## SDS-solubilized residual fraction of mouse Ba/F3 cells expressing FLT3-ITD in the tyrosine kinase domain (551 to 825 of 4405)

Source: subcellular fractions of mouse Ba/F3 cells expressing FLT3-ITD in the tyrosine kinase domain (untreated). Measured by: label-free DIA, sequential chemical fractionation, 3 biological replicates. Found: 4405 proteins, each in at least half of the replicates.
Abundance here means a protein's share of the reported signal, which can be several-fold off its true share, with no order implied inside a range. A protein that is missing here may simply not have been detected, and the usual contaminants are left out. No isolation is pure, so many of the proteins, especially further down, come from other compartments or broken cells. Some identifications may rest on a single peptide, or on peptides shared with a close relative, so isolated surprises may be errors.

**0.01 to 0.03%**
Acaa2 (3-ketoacyl-CoA thiolase, mitochondrial) [Q8BWT1]: known location: mitochondrion; Acadvl (Very long-chain specific acyl-CoA dehydrogenase, mitochondrial) [P50544]: known location: mitochondrion; Acat1 (Acetyl-CoA acetyltransferase, mitochondrial) [Q8QZT1]: known location: mitochondrion; Aco2 (Aconitate hydratase, mitochondrial) [Q99KI0]: known location: mitochondrion; Add1 (Alpha-adducin) [Q9QYC0]: known location: cytoplasm and cytoskeleton; Adssl1; Ahctf1 (Protein ELYS) [Q8CJF7]: known location: chromosome and centromere; Aldh2 (Aldehyde dehydrogenase, mitochondrial) [P47738]: known location: mitochondrion; Alox5ap (Arachidonate 5-lipoxygenase-activating protein) [P30355]: known location: nucleus and endoplasmic reticulum; Anp32e (Acidic leucine-rich nuclear phosphoprotein 32 family member E) [P97822]: known location: cytoplasm and nucleus; Anxa1 (Annexin A1) [P10107]: known location: nucleus and cytoplasm; Apoo (MICOS complex subunit Mic26) [Q9DCZ4]: known location: mitochondrion and endoplasmic reticulum; Apool (MICOS complex subunit Mic27) [Q78IK4]: known location: mitochondrion; Arg1 (Arginase-1) [Q61176]: known location: cytoplasm and cytoplasmic granule; Arhgdia (Rho GDP-dissociation inhibitor 1) [Q99PT1]: known location: cytoplasm; Arhgdib (Rho GDP-dissociation inhibitor 2) [Q61599]: known location: cytoplasm and cytosol; Arl6ip5 (PRA1 family protein 3) [Q8R5J9]: known location: endoplasmic reticulum and cell membrane; Arpc1b (Actin-related protein 2/3 complex subunit 1B) [Q9WV32]: known location: cytoplasm and cytoskeleton; Arpc2 (Actin-related protein 2/3 complex subunit 2) [Q9CVB6]: known location: cytoplasm and cytoskeleton; Arpc3 (Actin-related protein 2/3 complex subunit 3) [Q9JM76]: known location: cytoplasm and cytoskeleton; Atad3; Atp13a2 (Polyamine-transporting ATPase 13A2) [Q9CTG6]: known location: lysosome and late endosome membrane; Atp1b3 (Sodium/potassium-transporting ATPase subunit beta-3) [P97370]: known location: apical cell membrane and basolateral cell membrane; Atp2a2 (Sarcoplasmic/endoplasmic reticulum calcium ATPase 2) [O55143]: known location: endoplasmic reticulum and sarcoplasmic reticulum membrane; Atxn2l (Ataxin-2-like protein) [Q7TQH0]: known location: membrane and cytoplasm; Bag2 (BAG family molecular chaperone regulator 2) [Q91YN9]; Bcas2 (Pre-mRNA-splicing factor SPF27) [Q9D287]: known location: nucleus and nucleolus; Bcl7c (B-cell CLL/lymphoma 7 protein family member C) [O08664]; Bop1 (Ribosome biogenesis protein BOP1) [P97452]: known location: nucleus and nucleolus; Bri3bp (BRI3-binding protein) [Q8BXV2]: known location: mitochondrion.
Brix1 (Ribosome biogenesis protein BRX1 homolog) [Q9DCA5]: known location: nucleus and nucleolus; Bsg (Basigin) [P18572]: known location: cell membrane and photoreceptor inner segment; Btf3 (Transcription factor BTF3) [Q64152]: known location: cytoplasm and nucleus; C3 (Complement C3) [P01027]: known location: secreted and cell surface; Cand1 (Cullin-associated NEDD8-dissociated protein 1) [Q6ZQ38]: known location: cytoplasm and nucleus; Capg (Macrophage-capping protein) [P24452]: known location: nucleus and cytoplasm; Cbfb (Core-binding factor subunit beta) [Q08024]: known location: nucleus; Ccdc86 (Coiled-coil domain-containing protein 86) [Q9JJ89]: known location: nucleus and chromosome; Cct6a (T-complex protein 1 subunit zeta) [P80317]: known location: cytoplasm; Cct7 (T-complex protein 1 subunit eta) [P80313]: known location: cytoplasm; Cd44 (CD44 antigen) [P15379]: known location: cell membrane and cell projection; Cebpz (CCAAT/enhancer-binding protein zeta) [P53569]: known location: nucleus; Celf1 (CUGBP Elav-like family member 1) [P28659]: known location: nucleus and cytoplasm; Cep290 (Centrosomal protein of 290 kDa) [Q6A078]: known location: cytoplasm and cytoskeleton; Chtop (Chromatin target of PRMT1 protein) [Q9CY57]: known location: nucleus and nucleolus; Clcc1 (Chloride channel CLIC-like protein 1) [Q99LI2]: known location: endoplasmic reticulum; Clta (Clathrin light chain A) [O08585]: known location: cytoplasmic vesicle membrane and membrane; Copz1 (Coatomer subunit zeta-1) [P61924]: known location: cytoplasm and Golgi; Cpsf1 (Cleavage and polyadenylation specificity factor subunit 1) [Q9EPU4]: known location: nucleus and nucleoplasm; Cpsf2 (Cleavage and polyadenylation specificity factor subunit 2) [O35218]: known location: nucleus; Cpsf4 (Cleavage and polyadenylation specificity factor subunit 4) [Q8BQZ5]: known location: nucleus; Cpsf7 (Cleavage and polyadenylation specificity factor subunit 7) [Q8BTV2]: known location: nucleus and cytoplasm; Csnk2a1 (Casein kinase II subunit alpha) [Q60737]: known location: nucleus; Ctcf (Transcriptional repressor CTCF) [Q61164]: known location: nucleus and nucleoplasm; Cwc15 (Spliceosome-associated protein CWC15 homolog) [Q9JHS9]: known location: nucleus; Dars; Ddb1 (DNA damage-binding protein 1) [Q3U1J4]: known location: cytoplasm and nucleus; Ddx1 (ATP-dependent RNA helicase DDX1) [Q91VR5]: known location: nucleus and cytoplasm; Ddx3x (ATP-dependent RNA helicase DDX3X) [Q62167]: known location: cell membrane and nucleus; Ddx56 (Probable ATP-dependent RNA helicase DDX56) [Q9D0R4]: known location: nucleus and nucleolus.
Dhcr24 (Delta(24)-sterol reductase) [Q8VCH6]: known location: endoplasmic reticulum and Golgi; Dld (Dihydrolipoyl dehydrogenase, mitochondrial) [O08749]: known location: mitochondrion and nucleus; Dnaja1 (DnaJ homolog subfamily A member 1) [P63037]: known location: membrane and cytoplasm; Dpy30 (Protein dpy-30 homolog) [Q99LT0]: known location: nucleus and Golgi; Dr1 (Protein Dr1) [Q91WV0]: known location: nucleus; Drap1 (Dr1-associated corepressor) [Q9D6N5]: known location: nucleus; Dstn (Destrin) [Q9R0P5]; Dync1h1 (Cytoplasmic dynein 1 heavy chain 1) [Q9JHU4]: known location: cytoplasm and cytoskeleton; Dynll2 (Dynein light chain 2, cytoplasmic) [Q9D0M5]: known location: cytoplasm and cytoskeleton; Edc4 (Enhancer of mRNA-decapping protein 4) [Q3UJB9]: known location: cytoplasm and p-body; Eef1b (Elongation factor 1-beta) [O70251]; Eif2s2 (Eukaryotic translation initiation factor 2 subunit 2) [Q99L45]: known location: cytoplasm and cytosol; Eif3a (Eukaryotic translation initiation factor 3 subunit A) [P23116]: known location: cytoplasm and cytoskeleton; Eif3c (Eukaryotic translation initiation factor 3 subunit C) [Q8R1B4]: known location: cytoplasm; Eif3f (Eukaryotic translation initiation factor 3 subunit F) [Q9DCH4]: known location: cytoplasm; Eif3g (Eukaryotic translation initiation factor 3 subunit G) [Q9Z1D1]: known location: cytoplasm and nucleus; Eif4b (Eukaryotic translation initiation factor 4B) [Q8BGD9]; Eif4g1 (Eukaryotic translation initiation factor 4 gamma 1) [Q6NZJ6]: known location: cytoplasm and nucleus; Emc2 (ER membrane protein complex subunit 2) [Q9CRD2]: known location: endoplasmic reticulum; Emc7 (Endoplasmic reticulum membrane protein complex subunit 7) [Q9EP72]: known location: endoplasmic reticulum; Emd (Emerin) [O08579]: known location: nucleus; Eny2 (Transcription and mRNA export factor ENY2) [Q9JIX0]: known location: nucleus and nucleoplasm; Etf1 (Eukaryotic peptide chain release factor subunit 1) [Q8BWY3]: known location: cytoplasm; Fkbp2 (Peptidyl-prolyl cis-trans isomerase FKBP2) [P45878]: known location: endoplasmic reticulum; Fkbp3 (Peptidyl-prolyl cis-trans isomerase FKBP3) [Q62446]: known location: nucleus; Frg1 (Protein FRG1) [P97376]: known location: nucleus and cajal body; Ftl1 (Ferritin light chain 1) [P29391]: known location: cytoplasm and cytoplasmic vesicle; Fubp3; Fundc2 (FUN14 domain-containing protein 2) [Q9D6K8]: known location: mitochondrion and nucleus; Fv4 (Retrovirus-related Env polyprotein from Fv-4 locus) [P11370].
Gatad2b (Transcriptional repressor p66-beta) [Q8VHR5]: known location: nucleus and chromosome; Glrx5 (Glutaredoxin-related protein 5, mitochondrial) [Q80Y14]: known location: mitochondrion; Gm5483; Gnai2 (Guanine nucleotide-binding protein G(i) subunit alpha-2) [P08752]: known location: cytoplasm and cytoskeleton; Gnb2 (Guanine nucleotide-binding protein G(I)/G(S)/G(T) subunit beta-2) [P62880]: known location: cytoplasm and perinuclear region; Got2 (Aspartate aminotransferase, mitochondrial) [P05202]: known location: mitochondrion and cell membrane; Gpd2 (Glycerol-3-phosphate dehydrogenase, mitochondrial) [Q64521]: known location: mitochondrion; Grwd1 (Glutamate-rich WD repeat-containing protein 1) [Q810D6]: known location: nucleus and nucleolus; Gsto1 (Glutathione S-transferase omega-1) [O09131]: known location: cytoplasm and cytosol; Has1 (Hyaluronan synthase 1) [Q61647]: known location: membrane; Hdac1 (Histone deacetylase 1) [O09106]: known location: nucleus; Hdgf (Hepatoma-derived growth factor) [P51859]: known location: nucleus and cytoplasm; Hdlbp (Vigilin) [Q8VDJ3]: known location: cytoplasm and nucleus; Hint1 (Adenosine 5'-monophosphoramidase HINT1) [P70349]: known location: cytoplasm and nucleus; Hk2 (Hexokinase-2) [O08528]: known location: mitochondrion and cytoplasm; Hk3 (Hexokinase-3) [Q3TRM8]; Hmgb3 (High mobility group protein B3) [O54879]: known location: nucleus and chromosome; Hmgn2 (Non-histone chromosomal protein HMG-17) [P09602]: known location: nucleus and cytoplasm; Hprt1 (Hypoxanthine-guanine phosphoribosyltransferase) [P00493]: known location: cytoplasm; Idh3a (Isocitrate dehydrogenase [NAD] subunit alpha, mitochondrial) [Q9D6R2]: known location: mitochondrion; Ik (Protein Red) [Q9Z1M8]: known location: nucleus and nucleoplasm; Ikzf2 (Zinc finger protein Helios) [P81183]: known location: nucleus; Imp4 (U3 small nucleolar ribonucleoprotein protein IMP4) [Q8VHZ7]: known location: nucleus and nucleolus; Insrr (Insulin receptor-related protein) [Q9WTL4]: known location: membrane; Kdm1a (Lysine-specific histone demethylase 1A) [Q6ZQ88]: known location: nucleus and chromosome; Krr1 (KRR1 small subunit processome component homolog) [Q8BGA5]: known location: nucleus and nucleolus; Lgals1 (Galectin-1) [P16045]: known location: secreted and extracellular space; Lman2 (Vesicular integral-membrane protein VIP36) [Q9DBH5]: known location: Golgi; Lpcat3 (Lysophospholipid acyltransferase 5) [Q91V01]: known location: endoplasmic reticulum; Lsm6 (U6 snRNA-associated Sm-like protein LSm6) [P62313]: known location: cytoplasm and nucleus.
Lsm7 (U6 snRNA-associated Sm-like protein LSm7) [Q9CQQ8]: known location: nucleus; Lsm8 (U6 snRNA-associated Sm-like protein LSm8) [Q6ZWM4]: known location: nucleus; Luc7l2 (Putative RNA-binding protein Luc7-like 2) [Q7TNC4]: known location: nucleus and nucleoplasm; Mbd3 (Methyl-CpG-binding domain protein 3) [Q9Z2D8]: known location: nucleus and chromosome; Mcu (Calcium uniporter protein, mitochondrial) [Q3UMR5]: known location: mitochondrion; Mecom (Histone-lysine N-methyltransferase MECOM) [P14404]: known location: nucleus and cytoplasm; Msn (Moesin) [P26041]: known location: cell membrane and cytoplasm; Mta1 (Metastasis-associated protein MTA1) [Q8K4B0]: known location: nucleus and cytoplasm; Mthfd2 (Bifunctional methylenetetrahydrofolate dehydrogenase/cyclohydrolase, mitochondrial) [P18155]: known location: mitochondrion; Myef2 (Myelin expression factor 2) [Q8C854]: known location: nucleus; Naa40 (N-alpha-acetyltransferase 40) [Q8VE10]: known location: cytoplasm and nucleus; Ncbp1 (Nuclear cap-binding protein subunit 1) [Q3UYV9]: known location: nucleus and cytoplasm; Ncbp2 (Nuclear cap-binding protein subunit 2) [Q9CQ49]: known location: nucleus and cytoplasm; Ncoa5 (Nuclear receptor coactivator 5) [Q91W39]: known location: nucleus; Ndufa13 (NADH dehydrogenase [ubiquinone] 1 alpha subcomplex subunit 13) [Q9ERS2]: known location: mitochondrion and nucleus; Ndufa2 (NADH dehydrogenase [ubiquinone] 1 alpha subcomplex subunit 2) [Q9CQ75]: known location: mitochondrion; Ndufb11 (NADH dehydrogenase [ubiquinone] 1 beta subcomplex subunit 11, mitochondrial) [O09111]: known location: mitochondrion; Ndufs8 (NADH dehydrogenase [ubiquinone] iron-sulfur protein 8, mitochondrial) [Q8K3J1]: known location: mitochondrion; Nfyc (Nuclear transcription factor Y subunit gamma) [P70353]: known location: nucleus; Noc2l (Nucleolar complex protein 2 homolog) [Q9WV70]: known location: nucleus and nucleoplasm; Nol11 (Nucleolar protein 11) [Q8BJW5]: known location: nucleus and nucleolus; Nomo1 (BOS complex subunit NOMO1) [Q6GQT9]: known location: endoplasmic reticulum; Nop53 (Ribosome biogenesis protein NOP53) [Q8BK35]: known location: nucleus and nucleolus; Nsa2 (Ribosome biogenesis protein NSA2 homolog) [Q9CR47]: known location: nucleus and nucleolus; Nup155 (Nuclear pore complex protein Nup155) [Q99P88]: known location: nucleus and nuclear pore complex; Nup214 (Nuclear pore complex protein Nup214) [Q80U93]: known location: nucleus and nuclear pore complex; Nup43 (Nucleoporin Nup43) [P59235]: known location: chromosome and centromere; Nup88 (Nuclear pore complex protein Nup88) [Q8CEC0]: known location: nucleus and nuclear pore complex; Orc1 (Origin recognition complex subunit 1) [Q9Z1N2]: known location: nucleus; Ostf1 (Osteoclast-stimulating factor 1) [Q62422]: known location: cytoplasm.
Pabpc4; Paf1 (RNA polymerase II-associated factor 1 homolog) [Q8K2T8]: known location: nucleus; Paics (Bifunctional phosphoribosylaminoimidazole carboxylase/phosphoribosylaminoimidazole succinocarboxamide synthetase) [Q9DCL9]; Park7 (Parkinson disease protein 7 homolog) [Q99LX0]: known location: cell membrane and cytoplasm; Parp1 (Poly [ADP-ribose] polymerase 1) [P11103]: known location: chromosome and nucleus; Pcna (Proliferating cell nuclear antigen) [P17918]: known location: nucleus; Pcyox1l (Prenylcysteine oxidase 1-like) [Q8C7K6]: known location: secreted; Pdia4 (Protein disulfide-isomerase A4) [P08003]: known location: endoplasmic reticulum and melanosome; Pdk1 ([Pyruvate dehydrogenase (acetyl-transferring)] kinase isozyme 1, mitochondrial) [Q8BFP9]: known location: mitochondrion; Pdk3 ([Pyruvate dehydrogenase (acetyl-transferring)] kinase isozyme 3, mitochondrial) [Q922H2]: known location: mitochondrion; Pds5a (Sister chromatid cohesion protein PDS5 homolog A) [Q6A026]: known location: nucleus; Pds5b (Sister chromatid cohesion protein PDS5 homolog B) [Q4VA53]: known location: nucleus; Pebp1 (Phosphatidylethanolamine-binding protein 1) [P70296]: known location: cytoplasm; Pes1 (Pescadillo homolog) [Q9EQ61]: known location: nucleus and nucleolus; Pgrmc1 (Membrane-associated progesterone receptor component 1) [O55022]: known location: microsome membrane and endoplasmic reticulum; Plk1 (Serine/threonine-protein kinase PLK1) [Q07832]: known location: nucleus and chromosome; Pnn (Pinin) [O35691]: known location: nucleus and cell junction; Pno1 (RNA-binding protein PNO1) [Q9CPS7]: known location: nucleus and nucleolus; Poldip3 (Polymerase delta-interacting protein 3) [Q8BG81]: known location: nucleus and cytoplasm; Polr2b (DNA-directed RNA polymerase II subunit RPB2) [Q8CFI7]: known location: nucleus; Polr2e (DNA-directed RNA polymerases I, II, and III subunit RPABC1) [Q80UW8]: known location: nucleus and nucleolus; Ppih (Peptidyl-prolyl cis-trans isomerase H) [Q9D868]: known location: nucleus and cytoplasm; Ppp1cc (Serine/threonine-protein phosphatase PP1-gamma catalytic subunit) [P63087]: known location: cytoplasm and nucleus; Pqbp1 (Polyglutamine-binding protein 1) [Q91VJ5]: known location: nucleus and cytoplasmic granule; Prdx2 (Peroxiredoxin-2) [Q61171]: known location: cytoplasm; Prdx6 (Peroxiredoxin-6) [O08709]: known location: cytoplasm and lysosome; Prpf3 (U4/U6 small nuclear ribonucleoprotein Prp3) [Q922U1]: known location: nucleus; Prpf31 (U4/U6 small nuclear ribonucleoprotein Prp31) [Q8CCF0]: known location: nucleus and cajal body; Prpf4 (U4/U6 small nuclear ribonucleoprotein Prp4) [Q9DAW6]: known location: nucleus; Prpf6 (Pre-mRNA-processing factor 6) [Q91YR7]: known location: nucleus and nucleoplasm.
Psap (Prosaposin) [Q61207]: known location: secreted and lysosome; Psat1 (Phosphoserine aminotransferase) [Q99K85]; Psma1 (Proteasome subunit alpha type-1) [Q9R1P4]: known location: cytoplasm and nucleus; Psma3 (Proteasome subunit alpha type-3) [O70435]: known location: cytoplasm and nucleus; Psmd14 (26S proteasome non-ATPase regulatory subunit 14) [O35593]; Psmd7 (26S proteasome non-ATPase regulatory subunit 7) [P26516]; Psme1 (Proteasome activator complex subunit 1) [P97371]; Ptbp2 (Polypyrimidine tract-binding protein 2) [Q91Z31]: known location: nucleus; Ptbp3 (Polypyrimidine tract-binding protein 3) [Q8BHD7]; Ptges3 (Prostaglandin E synthase 3) [Q9R0Q7]: known location: cytoplasm; Ptpn6 (Tyrosine-protein phosphatase non-receptor type 6) [P29351]: known location: cytoplasm and nucleus; Rab14 (Ras-related protein Rab-14) [Q91V41]: known location: recycling endosome and early endosome membrane; Rab8b (Ras-related protein Rab-8B) [P61028]: known location: cell membrane and cytoplasmic vesicle; Rac2 (Ras-related C3 botulinum toxin substrate 2) [Q05144]: known location: cytoplasm and membrane; Rad23b (UV excision repair protein RAD23 homolog B) [P54728]: known location: nucleus and cytoplasm; Rae1 (mRNA export factor) [Q8C570]: known location: cytoplasm and nucleus; Ranbp1 (Ran-specific GTPase-activating protein) [P34022]; Rbm10; Rbm15 (RNA-binding protein 15) [Q0VBL3]: known location: nucleus and nucleoplasm; Rbm22 (Pre-mRNA-splicing factor RBM22) [Q8BHS3]: known location: nucleus and cytoplasm; Rbm28 (RNA-binding protein 28) [Q8CGC6]: known location: nucleus and nucleolus; Rbm34 (RNA-binding protein 34) [Q8C5L7]: known location: nucleus and nucleolus; Rbm5 (RNA-binding protein 5) [Q91YE7]: known location: nucleus; Rbpj (Recombining binding protein suppressor of hairless) [P31266]: known location: nucleus and cytoplasm; Rcor1 (REST corepressor 1) [Q8CFE3]: known location: nucleus; Rfc3 (Replication factor C subunit 3) [Q8R323]: known location: nucleus; Rfc5 (Replication factor C subunit 5) [Q9D0F6]: known location: nucleus; Rhox5 (Homeobox protein Rhox5) [P52651]: known location: nucleus; Rpl10 (Large ribosomal subunit protein uL16) [Q6ZWV3]: known location: cytoplasm; Rpl37a (Large ribosomal subunit protein eL43) [P61514]: known location: cytoplasm.
Rpl7l1 (Large ribosomal subunit protein uL30-like 1) [Q9D8M4]; Rprd1b (Regulation of nuclear pre-mRNA domain-containing protein 1B) [Q9CSU0]: known location: nucleus; Rps15 (Small ribosomal subunit protein uS19) [P62843]: known location: cytoplasm; Rps19bp1 (Active regulator of SIRT1) [Q8C6B9]: known location: nucleus and nucleolus; Rps27l (Small ribosomal subunit protein eS27-like) [Q6ZWY3]; Rrbp1 (Ribosome-binding protein 1) [Q99PL5]: known location: endoplasmic reticulum; Rrp1 (Ribosomal RNA processing protein 1 homolog A) [P56183]: known location: nucleus and nucleolus; Rrp7a (Ribosomal RNA-processing protein 7 homolog A) [Q9D1C9]: known location: nucleus and nucleolus; Rrp9 (U3 small nucleolar RNA-interacting protein 2) [Q91WM3]: known location: nucleus and nucleolus; Rtn4 (Reticulon-4) [Q99P72]: known location: endoplasmic reticulum and cell membrane; Safb2 (Scaffold attachment factor B2) [Q80YR5]: known location: cytoplasm and nucleus; Samm50 (Sorting and assembly machinery component 50 homolog) [Q8BGH2]: known location: mitochondrion and cytoplasm; Scin (Scinderin) [Q60604]: known location: cytoplasm and cytoskeleton; Sdhb (Succinate dehydrogenase [ubiquinone] iron-sulfur subunit, mitochondrial) [Q9CQA3]: known location: mitochondrion; Sec61a1 (Protein transport protein Sec61 subunit alpha isoform 1) [P61620]: known location: endoplasmic reticulum; Sep-07; Sep-09; Slc25a11 (Mitochondrial 2-oxoglutarate/malate carrier protein) [Q9CR62]: known location: mitochondrion; Slc2a3 (Solute carrier family 2, facilitated glucose transporter member 3) [P32037]: known location: cell membrane and perikaryon; Smarcb1 (SWI/SNF-related matrix-associated actin-dependent regulator of chromatin subfamily B member 1) [Q9Z0H3]: known location: nucleus; Smc2 (Structural maintenance of chromosomes protein 2) [Q8CG48]: known location: nucleus and cytoplasm; Smndc1 (Survival of motor neuron-related-splicing factor 30) [Q8BGT7]: known location: nucleus and cajal body; Spout1 (28S rRNA (uridine-N(3))-methyltransferase) [Q3UHX9]: known location: cytoplasm and cytoskeleton; Sptan1 (Spectrin alpha chain, non-erythrocytic 1) [P16546]: known location: cytoplasm and cytoskeleton; Sptbn1 (Spectrin beta chain, non-erythrocytic 1) [Q62261]: known location: cytoplasm and cytoskeleton; Srp14 (Signal recognition particle 14 kDa protein) [P16254]: known location: cytoplasm; Srrm1 (Serine/arginine repetitive matrix protein 1) [Q52KI8]: known location: nucleus; Srsf11; Srsf4 (Serine/arginine-rich splicing factor 4) [Q8VE97]: known location: nucleus; Stip1 (Stress-induced-phosphoprotein 1) [Q60864]: known location: cytoplasm and nucleus.
Stmn1 (Stathmin) [P54227]: known location: cytoplasm and cytoskeleton; Stt3b (Dolichyl-diphosphooligosaccharide--protein glycosyltransferase subunit STT3B) [Q3TDQ1]: known location: endoplasmic reticulum; Sympk (Symplekin) [Q80X82]: known location: cytoplasm and cytoskeleton; Syne3 (Nesprin-3) [Q4FZC9]: known location: nucleus and rough endoplasmic reticulum; Thoc1 (THO complex subunit 1) [Q8R3N6]: known location: nucleus and nucleoplasm; Timm17b (Mitochondrial import inner membrane translocase subunit Tim17-B) [Q9Z0V7]: known location: mitochondrion; Tmco1 (Calcium load-activated calcium channel) [Q921L3]: known location: endoplasmic reticulum and Golgi; Tmed10 (Transmembrane emp24 domain-containing protein 10) [Q9D1D4]: known location: endoplasmic reticulum and Golgi; Tmed9 (Transmembrane emp24 domain-containing protein 9) [Q99KF1]: known location: endoplasmic reticulum and Golgi; Tmem43 (Transmembrane protein 43) [Q9DBS1]: known location: endoplasmic reticulum and nucleus; Tmx1 (Thioredoxin-related transmembrane protein 1) [Q8VBT0]: known location: endoplasmic reticulum and mitochondrion; Tor1aip1 (Torsin-1A-interacting protein 1) [Q921T2]: known location: nucleus; Tpm3 (Tropomyosin alpha-3 chain) [P21107]: known location: cytoplasm and cytoskeleton; Trap1 (Heat shock protein 75 kDa, mitochondrial) [Q9CQN1]: known location: mitochondrion; Trip12 (E3 ubiquitin-protein ligase TRIP12) [G5E870]: known location: nucleus and nucleoplasm; Trmt112 (Multifunctional methyltransferase subunit TRM112-like protein) [Q9DCG9]: known location: nucleus and nucleoplasm; U2surp (U2 snRNP-associated SURP motif-containing protein) [Q6NV83]: known location: nucleus; Uba1 (Ubiquitin-like modifier-activating enzyme 1) [Q02053]: known location: cytoplasm and mitochondrion; Ufm1 (Ubiquitin-fold modifier 1) [P61961]: known location: nucleus and cytoplasm; Uhrf1 (E3 ubiquitin-protein ligase UHRF1) [Q8VDF2]: known location: nucleus; Uqcr10 (Cytochrome b-c1 complex subunit 9) [Q8R1I1]: known location: mitochondrion; Uqcrc2 (Cytochrome b-c1 complex subunit 2, mitochondrial) [Q9DB77]: known location: mitochondrion; Uqcrq (Cytochrome b-c1 complex subunit 8) [Q9CQ69]: known location: mitochondrion; Utp3 (Something about silencing protein 10) [Q9JI13]: known location: nucleus and nucleolus; Utp4 (U3 small nucleolar RNA-associated protein 4 homolog) [Q8R2N2]: known location: nucleus and nucleolus; Utp6 (U3 small nucleolar RNA-associated protein 6 homolog) [Q8VCY6]: known location: nucleus and nucleolus; Vapb (Vesicle-associated membrane protein-associated protein B) [Q9QY76]: known location: endoplasmic reticulum; Vars; Wdr1 (WD repeat-containing protein 1) [O88342]: known location: cytoplasm and cytoskeleton; Wdr12 (Ribosome biogenesis protein WDR12) [Q9JJA4]: known location: nucleus and nucleolus.
Wdr5 (WD repeat-containing protein 5) [P61965]: known location: nucleus; Ybx3 (Y-box-binding protein 3) [Q9JKB3]: known location: cytoplasm and nucleus; Ywhah (14-3-3 protein eta) [P68510]: known location: cytoplasm; Zc3h11a (Zinc finger CCCH domain-containing protein 11A) [Q6NZF1]: known location: nucleus; Znf593 (Zinc finger protein 593) [Q9DB42]: known location: nucleus and nucleolus.